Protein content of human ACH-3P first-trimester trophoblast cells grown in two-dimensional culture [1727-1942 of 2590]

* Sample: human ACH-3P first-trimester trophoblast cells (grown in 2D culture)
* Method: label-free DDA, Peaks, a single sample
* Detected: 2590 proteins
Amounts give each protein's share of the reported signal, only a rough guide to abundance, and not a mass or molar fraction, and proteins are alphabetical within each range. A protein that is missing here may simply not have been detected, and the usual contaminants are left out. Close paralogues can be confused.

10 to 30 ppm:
* A0A0B4J203 (Pre-mRNA 3'-end-processing factor FIP1)
* A0A3B3IS24 (protein-serine/threonine phosphatase)
* ABCG2 (Broad substrate specificity ATP-binding cassette transporter ABCG2)
* ADD1 (Adducin 1)
* AIF1L (Allograft inflammatory factor 1-like)
* ALDH16A1 (Aldehyde dehydrogenase family 16 member A1)
* ALDH6A1 (Methylmalonate-semialdehyde/malonate-semialdehyde dehydrogenase [acylating], mitochondrial)
* AP3D1 (AP-3 complex subunit delta)
* APOE (Apolipoprotein E)
* ARF6 (ADP-ribosylation factor 6)
* ARHGEF2 (Rho guanine nucleotide exchange factor 2)
* ASCC3 (Activating signal cointegrator 1 complex subunit 3)
* ATP2B1 (Plasma membrane calcium-transporting ATPase 1)
* ATP6AP1 (V-type proton ATPase subunit S1)
* ATP6V1D (V-type proton ATPase subunit D)
* BCAT1 (Branched-chain-amino-acid aminotransferase, cytosolic)
* BLMH (Bleomycin hydrolase)
* BPNT1 (3'(2'),5'-bisphosphate nucleotidase 1)
* BROX (BRO1 domain-containing protein BROX)
* C11orf54 (Chromosome 11 open reading frame 54)
* CDC73 (Parafibromin)
* CDK2 (Cyclin-dependent kinase 2)
* CHD3 (Chromodomain-helicase-DNA-binding protein 3)
* CHTOP (Chromatin target of PRMT1 protein)
* CISD1 (CDGSH iron-sulfur domain-containing protein 1)
* CKAP5 (Cytoskeleton-associated protein 5)
* CLPP (ATP-dependent Clp protease proteolytic subunit, mitochondrial)
* CLTA (Clathrin light chain A)
* CNNM4 (Metal transporter CNNM4)
* COMMD3 (COMM domain-containing protein 3)
* COPS7B (COP9 signalosome subunit 7B)
* COPS8 (COP9 signalosome subunit 8)
* CORO7 (Coronin-7)
* CREG1 (Protein CREG1)
* CSNK1A1 (Casein kinase 1 alpha 1)
* CYFIP1 (Cytoplasmic FMR1-interacting protein 1)
* CYRIB (CYFIP-related Rac1 interactor B)
* DAB2 (Disabled homolog 2)
* DBN1 (Drebrin)
* DCAF13 (DDB1- and CUL4-associated factor 13)
* DDI2 (Protein DDI1 homolog 2)
* DDRGK1 (DDRGK domain-containing protein 1)
* DDX19A (ATP-dependent RNA helicase DDX19A)
* DDX27 (Probable ATP-dependent RNA helicase DDX27)
* DDX55 (ATP-dependent RNA helicase)
* DHX38 (Pre-mRNA-splicing factor ATP-dependent RNA helicase PRP16)
* DIMT1 (rRNA adenine N(6)-methyltransferase)
* DIS3 (Exosome complex exonuclease RRP44)
* DLAT (Acetyltransferase component of pyruvate dehydrogenase complex)
* DMAP1 (DNA methyltransferase 1-associated protein 1)
* DNAAF5 (Dynein axonemal assembly factor 5)
* DNAJC2 (DnaJ homolog subfamily C member 2)
* DNM3 (Dynamin-3)
* DRAP1 (DR1 associated protein 1)
* DYNC1LI1 (Dynein light intermediate chain)
* ECE1 (Endothelin-converting enzyme 1)
* EHD1 (EH domain containing 1)
* EIF2B1 (Translation initiation factor eIF2B subunit alpha)
* EIF3K (Eukaryotic translation initiation factor 3 subunit K)
* EPB41L2 (Band 4.1-like protein 2)
* ETFB (Electron transfer flavoprotein subunit beta)
* EXOC2 (Exocyst complex component 2)
* EXOC5 (Exocyst complex component 5)
* EXOC7 (Exocyst complex component 7)
* FAM114A2 (Family with sequence similarity 114 member A2)
* FAM169A (Soluble lamin-associated protein of 75 kDa)
* FANCI (FA complementation group I)
* FHL2 (Four and a half LIM domains protein 2)
* FIS1 (Mitochondrial fission 1 protein)
* FUBP1 (Far upstream element-binding protein 1)
* GEMIN5 (Gem-associated protein 5)
* GGH (Gamma-glutamyl hydrolase)
* GINS3 (DNA replication complex GINS protein PSF3)
* GLYR1 (Cytokine-like nuclear factor N-PAC)
* GOLM1 (Golgi membrane protein 1)
* GORASP2 (Golgi reassembly-stacking protein 2)
* GSKIP (GSK3B-interacting protein)
* GTF3C2 (General transcription factor 3C polypeptide 2)
* HAX1 (HCLS1-associated protein X-1)
* HEATR3 (HEAT repeat-containing protein 3)
* HERC4 (Probable E3 ubiquitin-protein ligase HERC4)
* HEXB (Beta-hexosaminidase subunit beta)
* HK1 (Hexokinase-1)
* HMMR (Hyaluronan mediated motility receptor)
* HNRNPLL (Heterogeneous nuclear ribonucleoprotein L like)
* IDE (Insulin degrading enzyme)
* IPO11 (Importin-11)
* ISOC1 (Isochorismatase domain-containing protein 1)
* ISOC2 (Isochorismatase domain-containing protein 2)
* IST1 (IST1 homolog)
* ITCH (E3 ubiquitin-protein ligase)
* KGD4 (Alpha-ketoglutarate dehydrogenase component 4)
* KIF23 (Kinesin-like protein KIF23)
* L1CAM (Neural cell adhesion molecule L1)
* LAD1 (Ladinin-1)
* LCMT1 (Leucine carboxyl methyltransferase 1)
* LIG1 (DNA ligase)
* LMF2 (Lipase maturation factor 2)
* LUZP1 (Leucine zipper protein 1)
* LYPLA1 (Acyl-protein thioesterase 1)
* M0R2C6 (serine--tRNA ligase)
* MAP2K2 (Dual specificity mitogen-activated protein kinase kinase 2)
* MAPRE3 (Microtubule associated protein RP/EB family member 3)
* MEAK7 (MTOR associated protein, eak-7 homolog)
* MEPCE (7SK snRNA methylphosphate capping enzyme)
* MORF4L1 (Mortality factor 4 like 1)
* MRPL37 (Large ribosomal subunit protein mL37)
* MRPS22 (Mitochondrial ribosomal protein S22)
* MTOR (Serine/threonine-protein kinase mTOR)
* MYL9 (Myosin regulatory light polypeptide 9)
* MYO6 (Unconventional myosin-VI)
* NCAPG2 (Condensin-2 complex subunit G2)
* NCK2 (Cytoplasmic protein NCK2)
* NDRG1 (Protein NDRG1)
* NDUFA10 (NADH dehydrogenase [ubiquinone] 1 alpha subcomplex subunit 10, mitochondrial)
* NDUFA6 (NADH dehydrogenase [ubiquinone] 1 alpha subcomplex subunit 6)
* NDUFS1 (NADH-ubiquinone oxidoreductase 75 kDa subunit, mitochondrial)
* NELFA (Negative elongation factor complex member A)
* NFS1 (Cysteine desulfurase)
* NFU1 (NFU1 iron-sulfur cluster scaffold homolog, mitochondrial)
* NOL11 (Nucleolar protein 11)
* NOSIP (Nitric oxide synthase-interacting protein)
* NRDC (Nardilysin)
* NSFL1C (NSFL1 cofactor p47)
* NUCB2 (Nucleobindin-2)
* NUP35 (Nucleoporin NUP35)
* NUP43 (Nucleoporin Nup43)
* OSGEP (tRNA N6-adenosine threonylcarbamoyltransferase)
* PABPC1L (Polyadenylate-binding protein 1-like)
* PAK4 (Serine/threonine-protein kinase PAK 4)
* PALM2AKAP2 (PALM2-AKAP2 fusion protein)
* PDCD10 (Programmed cell death protein 10)
* PDXDC2P (Putative pyridoxal-dependent decarboxylase domain-containing protein 2)
* PEF1 (Peflin)
* PGRMC2 (Membrane-associated progesterone receptor component 2)
* PHIP (Pleckstrin homology domain interacting protein)
* PHKA1 (Phosphorylase b kinase regulatory subunit)
* PITHD1 (PITH domain-containing protein 1)
* PLXNA2 (Plexin-A2)
* POLR1B (DNA-directed RNA polymerase I subunit RPA2)
* POLR2C (DNA-directed RNA polymerase II subunit RPB3)
* POSTN (Periostin)
* PPME1 (Protein phosphatase methylesterase 1)
* PPP2R5D (Serine/threonine-protein phosphatase 2A 56 kDa regulatory subunit delta isoform)
* PPP4R2 (Serine/threonine-protein phosphatase 4 regulatory subunit 2)
* PRKAA2 (5'-AMP-activated protein kinase catalytic subunit alpha-2)
* PRMT5 (Protein arginine N-methyltransferase 5)
* PRPS1L1 (Ribose-phosphate pyrophosphokinase 3)
* PSMG1 (Proteasome assembly chaperone 1)
* PUM2 (Pumilio homolog 2)
* PUS1 (Pseudouridylate synthase 1 homolog)
* PYM1 (Partner of Y14 and mago)
* RAB11B (Ras-related protein Rab-11B)
* RAP2C (Ras-related protein Rap-2c)
* RBFOX3 (RNA binding protein fox-1 homolog 3)
* RBM42 (RNA-binding protein 42)
* RCN2 (Reticulocalbin-2)
* RER1 (Protein RER1)
* RPL28 (Large ribosomal subunit protein eL28)
* RRP7A (Ribosomal RNA-processing protein 7 homolog A)
* RSU1 (Ras suppressor protein 1)
* SAR1B (Small COPII coat GTPase SAR1B)
* SARS2 (Serine--tRNA ligase, mitochondrial)
* SCAMP1 (Secretory carrier-associated membrane protein 1)
* SCAMP2 (Secretory carrier-associated membrane protein 2)
* SCRIB (Protein scribble homolog)
* SEPTIN6 (Septin-6)
* SFSWAP (Splicing factor, suppressor of white-apricot homolog)
* SH3PXD2B (SH3 and PX domain-containing protein 2B)
* SKP2 (S-phase kinase associated protein 2)
* SLC25A4 (ADP/ATP translocase 1)
* SLC4A2 (Anion exchange protein)
* SMARCA1 (SWI/SNF related, matrix associated, actin dependent regulator of chromatin, subfamily a, member 1)
* SMCHD1 (Structural maintenance of chromosomes flexible hinge domain-containing protein 1)
* SNRPA (U1 small nuclear ribonucleoprotein A)
* SNRPD3 (Small nuclear ribonucleoprotein Sm D3)
* SNRPF (Small nuclear ribonucleoprotein F)
* SNX1 (Sorting nexin-1)
* SNX3 (Sorting nexin-3)
* SNX9 (Sorting nexin)
* SPR (Sepiapterin reductase)
* SRP68 (Signal recognition particle subunit SRP68)
* SSU72 (RNA polymerase II subunit A C-terminal domain phosphatase SSU72)
* STRBP (Spermatid perinuclear RNA-binding protein)
* STRN (Striatin)
* STX5 (Syntaxin-5)
* SYNE2 (Nesprin-2)
* TIMM50 (Mitochondrial import inner membrane translocase subunit TIM50)
* TMED4 (Transmembrane emp24 domain-containing protein 4)
* TMEM87A (Transmembrane protein 87A)
* TOM1 (Target of Myb1 membrane trafficking protein)
* TOR1AIP1 (Torsin-1A-interacting protein 1)
* TOR1AIP2 (Torsin-1A-interacting protein 2)
* TRAPPC3 (Trafficking protein particle complex subunit 3)
* TRIM33 (E3 ubiquitin-protein ligase TRIM33)
* TRIP12 (E3 ubiquitin-protein ligase)
* TRIP13 (Pachytene checkpoint protein 2 homolog)
* TRIP4 (Activating signal cointegrator 1)
* TXLNA (Alpha-taxilin)
* TXNDC9 (Thioredoxin domain-containing protein 9)
* UBQLN2 (Ubiquilin-2)
* UQCRFS1 (Cytochrome b-c1 complex subunit Rieske, mitochondrial)
* UQCRQ (Cytochrome b-c1 complex subunit 8)
* USP15 (Ubiquitin carboxyl-terminal hydrolase 15)
* UTP6 (U3 small nucleolar RNA-associated protein 6 homolog)
* UTRN (Utrophin)
* WDHD1 (WD repeat and HMG-box DNA-binding protein 1)
* WDR74 (WD repeat domain 74)
* XPNPEP1 (Xaa-Pro aminopeptidase 1)
* XPO7 (Exportin 7)
* YY1 (Transcriptional repressor protein YY1)
* ZC3H11B (Zinc finger CCCH domain-containing protein 11B)
* ZC3H11C (Zinc finger CCCH domain-containing protein 11C)
* ZNF638 (Zinc finger protein 638)
* ZPR1 (ZPR1 zinc finger)
* ZYX (Zyxin)